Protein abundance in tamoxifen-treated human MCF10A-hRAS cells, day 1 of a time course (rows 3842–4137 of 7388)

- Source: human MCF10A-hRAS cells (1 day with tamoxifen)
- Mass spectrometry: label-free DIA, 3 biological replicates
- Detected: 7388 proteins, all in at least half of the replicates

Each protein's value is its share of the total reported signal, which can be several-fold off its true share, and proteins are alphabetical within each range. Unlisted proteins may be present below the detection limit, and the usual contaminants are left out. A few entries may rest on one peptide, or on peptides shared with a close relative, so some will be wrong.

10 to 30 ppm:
- ABHD5 [Q8WTS1]
- ALG14 [Q96F25]
- ARFGEF3 [Q5TH69]
- ATP6V0C [P27449]
- BABAM1 [Q9NWV8]
- CA13 [Q8N1Q1]
- CARD9 [Q9H257]
- CCDC137 [Q6PK04]
- CCDC43 [Q96MW1]
- CCM2 [Q9BSQ5]
- CEACAM1 [P13688]
- CEMIP2 [Q9UHN6]
- CHD1 [O14646]
- CHD8 [Q9HCK8]
- CNOT2 [Q9NZN8]
- COA6 [Q5JTJ3]
- COX6A1 [P12074]
- CPEB4 [Q17RY0]
- CST3 [P01034]
- CSTF2T [Q9H0L4]
- CTNNBIP1 [Q9NSA3]
- CWC27 [Q6UX04]
- DCAF8 [Q5TAQ9]
- DHX57 [Q6P158]
- DPP7 [Q9UHL4]
- DUSP1 [P28562]
- EDEM3 [Q9BZQ6]
- ELMO2 [Q96JJ3]
- ERCC3 [P19447]
- FGFBP1 [Q14512]
- GCC1 [Q96CN9]
- GPATCH8 [Q9UKJ3]
- HDHD2 [Q9H0R4]
- HEATR5A [Q86XA9]
- HMGCR [P04035]
- HMGN3 [Q15651]
- INTS14 [Q96SY0]
- IRAK1 [P51617]
- ISY1 [Q9ULR0]
- ITPKC [Q96DU7]
- ITPRIP [Q8IWB1]
- KIAA2013 [Q8IYS2]
- KIF23 [Q02241]
- LMO7 [Q8WWI1]
- LONP2 [Q86WA8]
- LTV1 [Q96GA3]
- MAD2L1 [Q13257]
- MALT1 [Q9UDY8]
- MAPKAPK2 [P49137]
- MEA1 [A0A2R8Y7W8]
- METTL16 [Q86W50]
- MGME1 [Q9BQP7]
- MICOS13 [Q5XKP0]
- MOB4 [Q9Y3A3]
- MPI [P34949]
- MRPL34 [Q9BQ48]
- MRPL57 [Q9BQC6]
- MTRR [Q9UBK8]
- MVB12A [Q96EY5]
- NAA30 [Q147X3]
- NFXL1 [Q6ZNB6]
- NIT1 [Q86X76]
- NOP10 [Q9NPE3]
- NT5C [Q8TCD5]
- PEX11B [O96011]
- PLEKHA6 [Q9Y2H5]
- PML [P29590]
- PPIG [Q13427]
- PPP1R2 [P41236]
- PREPL [Q4J6C6]
- PRKAG2 [Q9UGJ0]
- PSME3IP1 [Q9GZU8]
- PSMG3 [Q9BT73]
- PTGR2 [Q8N8N7]
- PTTG1IP [P53801]
- RDH14 [Q9HBH5]
- RELL1 [Q8IUW5]
- RHOF [Q9HBH0]
- RING1 [Q06587]
- RNGTT [O60942]
- RPL36AL [Q969Q0]
- RWDD4 [Q6NW29]
- SCAF4 [O95104]
- SEMA3C [Q99985]
- SMG9 [Q9H0W8]
- SRPK2 [P78362]
- SUPT4H1 [P63272]
- TAOK2 [Q9UL54]
- TAPBP [O15533]
- TCAF1 [Q9Y4C2]
- TCIRG1 [Q13488]
- TJAP1 [Q5JTD0]
- TMEM11 [P17152]
- TNIP1 [Q15025]
- TRPS1 [Q9UHF7]
- TXN2 [Q99757]
- TXNRD2 [Q9NNW7]
- UBE2R2 [Q712K3]
- USP4 [Q13107]
- VANGL1 [Q8TAA9]
- WFS1 [O76024]
- XPO6 [Q96QU8]
- ZCCHC8 [Q6NZY4]
- ZNF706 [Q9Y5V0]

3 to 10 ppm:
- ABCG2 [Q9UNQ0]
- ABT1 [Q9ULW3]
- ACP2 [P11117]
- ADGRG1 [Q9Y653]
- AKAP12 [Q02952]
- ANXA6 [P08133]
- ARAP3 [Q8WWN8]
- ATXN3 [P54252]
- B3GAT3 [O94766]
- BLOC1S3 [Q6QNY0]
- BRCC3 [P46736]
- BRIP1 [Q9BX63]
- CAMSAP3 [Q9P1Y5]
- CASP3 [P42574]
- CBX8 [Q9HC52]
- CCDC50 [Q8IVM0]
- CD63 [P08962]
- CDC23 [Q9UJX2]
- CDKN2AIP [Q9NXV6]
- CETN2 [P41208]
- CFDP1 [Q9UEE9]
- CHMP4C [Q96CF2]
- CIT [O14578]
- CLCC1 [Q96S66]
- CLK3 [P49761]
- CMSS1 [Q9BQ75]
- CNIH4 [Q9P003]
- COMMD6 [Q7Z4G1]
- COQ5 [Q5HYK3]
- COX20 [Q5RI15]
- CP [P00450]
- CSNK1G1 [Q9HCP0]
- CXorf38 [Q8TB03]
- DCAF7 [P61962]
- DDAH1 [O94760]
- DDR1 [Q08345]
- DENND4C [Q5VZ89]
- DICER1 [Q9UPY3]
- DNAJB12 [Q9NXW2]
- DNAJB6 [O75190]
- DNASE2 [O00115]
- DOP1B [Q9Y3R5]
- DUS3L [Q96G46]
- EFNB2 [P52799]
- ELMOD2 [Q8IZ81]
- ENTPD6 [O75354]
- ERAP1 [Q9NZ08]
- ERVK3-1 [B3KNS4]
- EXOSC9 [Q06265]
- F8A1 [P23610]
- FAM20B [O75063]
- FBLIM1 [Q8WUP2]
- FBXO7 [Q9Y3I1]
- FCSK [Q8N0W3]
- FKBP14 [Q9NWM8]
- FLYWCH2 [Q96CP2]
- FOSL1 [P15407]
- GGPS1 [O95749]
- GLA [P06280]
- GNAQ [P50148]
- GON7 [Q9BXV9]
- GTF2E2 [P29084]
- H1-0 [P07305]
- HACD2 [Q6Y1H2]
- HEMK2 [Q9Y5N5]
- HOOK2 [Q96ED9]
- HSD17B7 [P56937]
- HSPG2 [P98160]
- IER3IP1 [Q9Y5U9]
- IFT27 [Q9BW83]
- IMPA2 [O14732]
- INS-IGF2/INS [F8WCM5]
- ITSN1 [Q15811]
- KDSR [Q06136]
- KIF1B [O60333]
- LRRC57 [Q8N9N7]
- LXN [Q9BS40]
- LYRM7 [Q5U5X0]
- LZTFL1 [Q9NQ48]
- MAN1A2 [O60476]
- MAPK1IP1L [Q8NDC0]
- MBD3 [O95983]
- MCM3AP [O60318]
- MED1 [Q15648]
- MED16 [Q9Y2X0]
- MED27 [Q6P2C8]
- METTL5 [Q9NRN9]
- MGAT2 [Q10469]
- MICU2 [Q8IYU8]
- MPC2 [O95563]
- MROH1 [Q8NDA8]
- MRPL53 [Q96EL3]
- MSH3 [P20585]
- MSI2 [Q96DH6]
- MT-ND5 [P03915]
- MTG1 [Q9BT17]
- MTHFS [P49914]
- MTMR2 [Q13614]
- MTMR9 [Q96QG7]
- MYBPC2 [Q14324]
- NFYC [Q13952]
- NIPBL [Q6KC79]
- NLRX1 [Q86UT6]
- NT5DC3 [Q86UY8]
- NUDT2 [P50583]
- ORC5 [O43913]
- OVCA2 [Q8WZ82]
- PANK3 [Q9H999]
- PAXBP1 [Q9Y5B6]
- PAXX [Q9BUH6]
- PBXIP1 [Q96AQ6]
- PDCD2L [Q9BRP1]
- PHAX [Q9H814]
- PHF5A [Q7RTV0]
- PIGG [Q5H8A4]
- PKN1 [Q16512]
- PLD2 [O14939]
- POLD2 [P49005]
- POLR2I [P36954]
- PPIL3 [Q9H2H8]
- PPIL4 [Q8WUA2]
- PPM1B [O75688]
- PRCP [P42785]
- PTDSS1 [P48651]
- PTPN6 [P29350]
- RAB38 [P57729]
- RABGEF1 [Q9UJ41]
- RAP2B [P61225]
- RBSN [Q9H1K0]
- RBX1 [P62877]
- RETREG3 [Q86VR2]
- RHBDF1 [Q96CC6]
- RIOX2 [Q8IUF8]
- RNF149 [Q8NC42]
- RNF214 [Q8ND24]
- RP2 [O75695]
- RRAGC [Q9HB90]
- SDF2 [Q99470]
- SEC24D [O94855]
- SELENOO [Q9BVL4]
- SF3B5 [Q9BWJ5]
- SIRT5 [Q9NXA8]
- SLC38A1 [Q9H2H9]
- SMAP2 [Q8WU79]
- SMARCAL1 [Q9NZC9]
- SMARCB1 [Q12824]
- SMC6 [Q96SB8]
- SMG1 [Q96Q15]
- SMURF1 [Q9HCE7]
- SNF8 [Q96H20]
- SNX33 [Q8WV41]
- SPAG1 [Q07617]
- SPART [Q8N0X7]
- SPRY4 [Q9C004]
- SPRYD7 [Q5W111]
- SSU72 [Q9NP77]
- STBD1 [O95210]
- STK4 [Q13043]
- STX18 [Q9P2W9]
- TBC1D10B [Q4KMP7]
- TBC1D2B [Q9UPU7]
- TCF25 [Q9BQ70]
- TGFBRAP1 [Q8WUH2]
- THG1L [Q9NWX6]
- THOC5 [Q13769]
- THTPA [Q9BU02]
- TIMM10 [P62072]
- TMEM123 [Q8N131]
- TMEM68 [Q96MH6]
- TMEM97 [Q5BJF2]
- TMLHE [Q9NVH6]
- TNS3 [Q68CZ2]
- TOE1 [Q96GM8]
- TP53BP2 [Q13625]
- TRIM47 [Q96LD4]
- TRPM4 [Q8TD43]
- TSR3 [Q9UJK0]
- TSSC4 [Q9Y5U2]
- TUBB2A [Q13885]
- TUSC3 [Q13454]
- UBAP1 [Q9NZ09]
- UBE2A [P49459]
- UBE2G2 [P60604]
- URGCP [Q8TCY9]
- URM1 [Q9BTM9]
- USP34 [Q70CQ2]
- VAC14 [Q08AM6]
- WDR4 [P57081]
- WWC3 [Q9ULE0]
- ZFAND1 [Q8TCF1]
- ZFP36L1 [Q07352]
- ZZEF1 [O43149]